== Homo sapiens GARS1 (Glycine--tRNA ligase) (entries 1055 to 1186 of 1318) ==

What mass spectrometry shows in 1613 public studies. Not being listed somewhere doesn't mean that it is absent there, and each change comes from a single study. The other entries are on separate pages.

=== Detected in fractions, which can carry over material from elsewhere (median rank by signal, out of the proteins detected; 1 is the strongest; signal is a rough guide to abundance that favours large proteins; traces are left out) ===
- T128 cells, cell surface — no. 660 of 2800 (1 study)
- umbilical vein endothelial cells, mitochondria — no. 690 of 2900 (1 study)
- fibroblasts, mitochondria — no. 620 of 2300 (1 study)
- seminal plasma, extracellular vesicles — no. 610 of 2200 (1 study)
- blood plasma, depleted of abundant proteins — no. 730 of 3100 (2 studies, 250 to 1200)
- fibroblasts, organelles (Homo sapiens with Murine respirovirus) — no. 1100 of 6700 (1 study)
- IMR-5 cells, plasma membrane — no. 910 of 4500 (1 study)
- iPSC-derived cardiac fibroblast matrix, decellularized extracellular matrix — no. 1000 of 5700 (1 study)
- SHEP21N cells, membranes — no. 770 of 3200 (1 study)
- fibroblasts, organelles — no. 1100 of 6700 (1 study)
- SUP-B15 cells, cell surface — no. 660 of 2300 (1 study)
- HEK293 cells, mitochondria — no. 780 of 3100 (4 studies, 150 to 1700)
- DOK cells, migrasomes — no. 660 of 2300 (1 study)
- HEK293 cells, nucleoplasm — no. 890 of 4000 (1 study)
- induced pluripotent stem cells, mitochondria-enriched membranes — no. 810 of 3300 (1 study)
- NBL-S cells, plasma membrane — no. 1000 of 4800 (1 study)
- A549 cells, late endosomes (Homo sapiens with Influenza A virus) — no. 1200 of 7200 (1 study)
- brain white matter, myelin — no. 1100 of 4600 (1 study)
- IMR-90 cells, insoluble fraction — no. 1400 of 7300 (1 study)
- kidney organoids, cellular fraction — no. 1000 of 4100 (1 study)
- SK-N-BE(2)-C cells, plasma membrane — no. 1100 of 4900 (1 study)
- kidney organoids, extracellular matrix — no. 990 of 3500 (1 study)
- neuroblastoma xenograft, plasma membrane — no. 1100 of 4400 (1 study)
- glioblastoma cells, mitochondria-associated membranes — no. 1500 of 7500 (1 study)
- NB-EBC1 cells, plasma membrane — no. 1200 of 5000 (1 study)
- retina, RIPA buffer extract — no. 1200 of 4600 (1 study)
- 16HBE14o- cells, microvesicles — no. 1100 of 3800 (1 study)
- A549 cells, early endosomes (Homo sapiens with Influenza A virus) — no. 1600 of 7400 (1 study)

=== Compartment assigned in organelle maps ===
- cytosol — U2OS cells, Flp-In 293 cells, SGBS preadipocytes, THP-1 cells, iNeurons, HaCaT cells, iPSC-CMs, CFBE41o- cells, A549 cells
- mitochondrion — MRC-5 cells, fibroblasts, HEK293 cells

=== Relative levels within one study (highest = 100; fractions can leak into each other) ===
- SUM185PE cells 100, MDA-MB-231 cells 81, BT-549 cells 72, MDA-MB-468 cells 69, down to HCC1599 cells 45
- induced pluripotent stem cells 100, cortical neurons 62, neural progenitor cells 38
- hepatic stellate cells 100, liver sinusoidal endothelial cells 50, hepatocytes 15, Kupffer cells 11
- foreskin fibroblasts 100, induced pluripotent stem cells 52, embryoid bodies 39
- foreskin fibroblasts 100, embryonic stem cells 76, embryoid bodies 58
- RS4;11 cells cell surface 100, SUP-B15 cells cell surface 99, EBV B lymphoblastoid cells cell surface 54, REH cells cell surface 50, down to BEL-1 cells cell surface 15
- U-937 cells 100, HEL92.1.7 cells 91, MV4-11 cells 90, HL-60 cells 87, down to RS4;11 cells 42
- SK-MEL-3 cells 100, G-361 cells 90, RPMI-7951 cells 51, A375 cells 40, down to SK-MEL-1 cells 33
- PEER cells 100, A3 cells 89, TANOUE cells 86, MN-60 cells 82, down to SEM cells 34
- COR-L24 cells 100, TT cells 37, SU.86.86 cells 32, KYSE-270 cells 26
- spinal cord 100, subplate 90, cerebral cortex 78, striatum 75, down to lateral ganglionic eminence 43
- MKN cells 100, NUGC cells 83, HFE cells 37
- fractions of trophectoderm stem cells: extracellular vesicles 100, whole 78, nanovesicles 17
- U2OS cells 100, HCT116 cells 84, RPE1 cells 68, HEK293T cells 52
- Hep3B cells 100, PLC/PRF/5 cells 98, HuH-6 cells 81, SNU-387 cells 80, down to Huh7 cells 43
- K562 cells 100, SK-MEL-2 cells 88, LPS141 cells 78, BLM cells 77, down to SK-MEL-147 cells 43
- U266 cells extracellular vesicles 100, MM.1S cells extracellular vesicles 56, H929 cells extracellular vesicles 39
- AsPC-1 cells 100, PANC-1 cells 84, HPAC cells 66, Panc 10.05 cells 58, down to MIA PaCa-2 cells 43
- Hep3B cells 100, PLC/PRF/5 cells 98, Huh-6 cells 80, SNU-387 cells 78, down to Huh7 cells 43
- pancreatic stellate cells 100, PANC-1 and stellate cell co-culture 62, PANC-1 cells 48
- CaOV3 cells 100, A2780 cells 64, ES-2 cells 38, OVSAHO cells 35, down to SK-OV-3 cells 19
- bone marrow reticulocytes 100, reticulocytes 9
- fractions of neural stem cells: cytosol 100, whole 92, nucleus 27
- BT-549 cells 100, MDA-MB-231 cells 63, MCF10A cells 48
- fractions of HEK293T cells: whole 100, microsomes 64, REEP5-positive ER membrane vesicles 36
- fractions of MDA-MB-231 cells: motile vesicles 100, small extracellular vesicles 89, blebbisomes 71, large extracellular vesicles 47

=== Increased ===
- long-term zinc treatment vs untreated [human 22Rv1 prostate cancer cells]: 1.6x (n=3)
- PeS-9 (4 µM, 48 h) vs DMSO vehicle [human 22Rv1 prostate cancer cells]: 2.1x (n=3)
- BRAF inhibitor-resistant vs sensitive A375 cells [human A375 melanoma cells]: 1.7x (n=3)
- CR-1-31-B (10 nM, 36 h) vs DMSO [human A375 melanoma cells]: 1.7x (n=4)
- CR-1-31-B (10 nM, 36 h) vs DMSO [BRAF-inhibitor-resistant human A375R melanoma cells selected with PLX4032]: 1.5x (n=4)
- adrenocortical tumour vs normal adrenal tissue [adrenal gland tissue from children]: 1.6x (n=32)
- LPS (24 h) vs untreated [differentiated polarized monolayers of human ARPE-19 cells]: 1.3x (n=3)
- EBV infection (2 days) vs uninfected [primary B cells isolated from human peripheral blood and cultured]: 1.7x (n=3)
- EBV infection (4 days) vs uninfected [primary B cells isolated from human peripheral blood and cultured]: 1.7x (n=3)
- EBV infection (7 days) vs uninfected [primary B cells isolated from human peripheral blood and cultured]: 1.5x (n=3)
- EBV infection (14 days) vs uninfected [primary B cells isolated from human peripheral blood and cultured]: 1.6x (n=3)
- EBV infection (28 days) vs uninfected [primary B cells isolated from human peripheral blood and cultured]: 1.6x (n=3)
- urban particulate matter (125 µg/mL, 24 h) vs unexposed [cytoplasmic fraction of human BEAS-2B bronchial epithelial cells]: 1.9x (n=3)
- 5 µM sodium arsenite (24 h) vs untreated [human BEAS-2B bronchial epithelial cells]: 1.7x (n=9)
- bone marrow (immature) reticulocytes vs circulating reticulocytes [human bone marrow reticulocytes vs human circulating reticulocytes isolated from peripheral blood]: 10x (n=4)
- triple-negative breast tumor vs matched adjacent non-tumor tissue [surgically resected breast tissue from patients with triple-negative breast cancer]: 2.2x (n=9)
- BT-549 triple-negative breast cancer cells vs non-tumorigenic MCF-10A cells [human BT-549 breast cancer cells vs human MCF-10A breast epithelial cells]: 2x (n=9)
- RS-35d (20 µM, 24 h) vs DMSO vehicle [human BxPC-3 pancreatic ductal adenocarcinoma cells]: 1.9x (n=3)
- SARS-CoV-2 infection (24 h) vs mock [human Calu-3 cells]: 1.5x (n=3)
- 24 h after BCR stimulation vs before stimulation [primary chronic lymphocytic leukemia B cells from peripheral blood of patients, cultured ex vivo]: 1.5x (n=6)
- 48 h after BCR stimulation vs before stimulation [primary chronic lymphocytic leukemia B cells from peripheral blood of patients, cultured ex vivo]: 3.1x (n=6)
- 96 h after BCR stimulation vs before stimulation [primary chronic lymphocytic leukemia B cells from peripheral blood of patients, cultured ex vivo]: 4.1x (n=6)
- primary colorectal cancer tumour vs normal colon tissue [formalin-fixed paraffin-embedded tissue from colorectal cancer patients]: 1.6x (n=16)
- colorectal adenocarcinoma vs matched benign colonic mucosa [colorectal adenocarcinoma tissue of colorectal cancer patients vs colonic mucosa of colorectal cancer patients]: 1.7x (n=15)
- neurons vs neural progenitor cells [cortical neurons differentiated from human induced pluripotent stem cells vs neural progenitor cells differentiated from human induced pluripotent stem cells]: 1.6x (n=6)
- V8 protease (24 h) vs vehicle control [culture medium of human HaCaT keratinocytes]: 2.5x (n=5)
- Barth syndrome vs non-failing donors [left ventricular heart tissue of humans]: 2.5x (n=13)
- SDHA knockout vs control [human HEK293 cells]: 1.8x (n=3)
- hypoxia (1% O2, 1 week) vs normoxia (21% O2) [human HEK293 wild-type cells]: 1.5x (n=3)
- doxycycline-induced SPG7 E409Q vs uninduced (DMSO) [human HEK cells with inducible His-tagged SPG7]: 1.6x (n=5)
- 15 µM BI8626 (24 h) vs DMSO vehicle [human HEK293T cells]: 1.7x (n=4)
- cysteine-free medium vs complete medium (24 h) [human HEK293T cells]: 1.8x (n=4)
- cysteine-free vs cysteine-containing medium, LRRC58 siRNA [human HEK293T cells]: 1.6x (n=3)
- day 11 vs day 7 of culture [human hematopoietic stem cells cultured ex vivo]: 1.9x (n=4)
- HNF4A DNA-binding domain deletion vs wild type, at day 16 [immature hepatocytes (day 16 of differentiation) derived from human embryonic stem cells]: 1.8x (n=4)
- PHD2 and GSTP1 double knockout vs control [human HT29 colorectal cancer cells]: 1.5x (n=3)
- 25 µM mitragynine (24 h) vs DMSO vehicle [human HT-29 colorectal adenocarcinoma cells]: 1.6x (n=5)
- ionizing radiation-induced senescence vs proliferating cells [human hTERT RPE-1 retinal pigment epithelial cells]: 1.5x (n=4)
- poliovirus (3 h) vs mock [polysomes isolated from human Huh7 cells]: 2.1x (n=3)
- poliovirus (4 h) vs mock [polysomes isolated from human Huh7 cells]: 3.2x (n=3)
- 10 µM DUBTAC A1 (48 h) vs DMSO [human Huh7 cells]: 1.6x (n=3)
- serum starvation (0.01% FBS, 1 day) vs complete medium [proliferative early-passage human IMR90 lung fibroblasts]: 2.1x (n=3)
- hydrogen peroxide (2 h, lysed 24 h later) vs untreated [proliferative early-passage human IMR90 lung fibroblasts]: 1.5x (n=3)
- day 7 of neuronal induction vs undifferentiated iPSCs [human iPSC-derived cells carrying doxycycline-inducible NGN2, cultured feeder-free]: 2.2x (n=3)
- day 14 of neuronal induction vs undifferentiated iPSCs [human iPSC-derived cells carrying doxycycline-inducible NGN2, cultured feeder-free]: 1.7x (n=3)
- aneurysm tissue without thrombus vs control aorta [infrarenal abdominal aorta tissue from human adults]: 1.7x (n=5)
- iPSC-derived endothelial cells (day 21) vs undifferentiated iPSCs [human iPSC-derived endothelial cells vs human induced pluripotent stem cells]: 2.4x (n=3)
- day 7 of neuronal differentiation vs undifferentiated iPSCs [human KOLF2.1J iPSCs differentiated into neurons in culture]: 1.8x (n=5)
- day 10 of neuronal differentiation vs undifferentiated iPSCs [human KOLF2.1J iPSCs differentiated into neurons in culture]: 2x (n=5)
- day 14 of neuronal differentiation vs undifferentiated iPSCs [human KOLF2.1J iPSCs differentiated into neurons in culture]: 2.2x (n=5)
- day 21 of neuronal differentiation vs undifferentiated iPSCs [human KOLF2.1J iPSCs differentiated into neurons in culture]: 1.5x (n=5)
- day 28 of neuronal differentiation vs undifferentiated iPSCs [human KOLF2.1J iPSCs differentiated into neurons in culture]: 1.6x (n=5)
- day 5 vs day 0 of doxycycline-induced NGN3 differentiation [human NGN3-inducible iPSC-derived neurons (NGN3m line) differentiated in culture]: 1.6x (n=3)
- day 5 vs day 3 of doxycycline-induced NGN3 differentiation [human NGN3-inducible iPSC-derived neurons (NGN3m line) differentiated in culture]: 1.7x (n=3)
- ATP6V1E1 knockdown vs non-targeting control [lysosomes isolated by Lyso-IP from human K562 CRISPRi cells (total lysosomal extract)]: 1.5x (n=3)
- chromophobe renal cell carcinoma tumour vs adjacent healthy kidney tissue [adjacent non-tumour kidney tissue from patients with chromophobe renal cell carcinoma]: 1.9x (n=10)
- hepatocellular carcinoma tumor vs adjacent non-tumor tissue [liver tissue from patients with hepatocellular carcinoma]: 1.7x (n=124)
- hepatocellular carcinoma tumor vs matched adjacent non-tumor tissue [liver tissue of hepatocellular carcinoma patients]: 1.7x (n=8)
- liver metastasis vs normal adjacent colon mucosa [liver tissue of patients with metastatic colorectal cancer vs colon tissue of patients with metastatic colorectal cancer]: 2.5x (n=4)
- severe alcohol-related hepatitis vs healthy liver [RIPA-insoluble protein fraction of human liver tissue]: 2.8x (n=11)
- severe alcohol-related hepatitis vs alcohol-related cirrhosis [RIPA-insoluble protein fraction of human liver tissue]: 2x (n=11)
- apalutamide-resistant vs parental [human LNCaP prostate cancer cells grown as 3D organoids in matrix]: 1.5x (n=4)
- compound T (48 h) vs DMSO [human LNCaP cells]: 1.6x (n=3)
- M1 macrophages vs monocytes [monocyte-derived myeloid cells from healthy human blood donors vs monocytes from healthy human blood donors]: 1.7x (n=3)
- M2 macrophages vs monocytes [monocyte-derived myeloid cells from healthy human blood donors vs monocytes from healthy human blood donors]: 2.6x (n=3)
- long-term estrogen-deprived (LTED) vs parental, both serum-starved and unstimulated [human MCF7 breast cancer cells]: 2x (n=3)
- long-term estrogen-deprived (LTED) cells in their own estrogen-free medium vs parental cells in normal medium [human MCF7 breast cancer cells]: 1.8x (n=3)
- long-term estrogen deprivation vs parental regular medium [human MCF7 breast cancer cells]: 1.9x (n=3)
- TR-57 (150 nM, 48 h) vs DMSO vehicle [human MDA-MB-231 triple-negative breast cancer cells]: 1.8x (n=11)
- PMA vs untreated [human MO3.13 oligodendroglial cell line]: 1.5x (n=3)
- 100 nM crenolanib vs DMSO control [extracellular vesicles secreted by human MOLM-14 acute myeloid leukemia cells]: 1.4x (n=3)
- 10 nM crenolanib plus 50 nM HPI-1 vs DMSO control [extracellular vesicles secreted by human MOLM-14 acute myeloid leukemia cells]: 1.3x (n=3)
- day 10 vs day 1 of differentiation, with IGF1 [primary human myotubes differentiated in culture from skeletal muscle myoblasts in serum-free medium]: 1.7x (n=4)
- doxycycline-induced CDS2 knockout vs DMSO vehicle [human OMM2.5 uveal melanoma cells expressing Cas9 with a doxycycline-inducible CDS2 sgRNA]: 1.8x (n=3)
- JWJ-01-306 (5 days) vs DMSO [human pancreatic ductal adenocarcinoma cells]: 1.9x (n=3)
- sotorasib plus JWJ-01-306 vs sotorasib alone (5 days) [human pancreatic ductal adenocarcinoma cells]: 1.6x (n=3)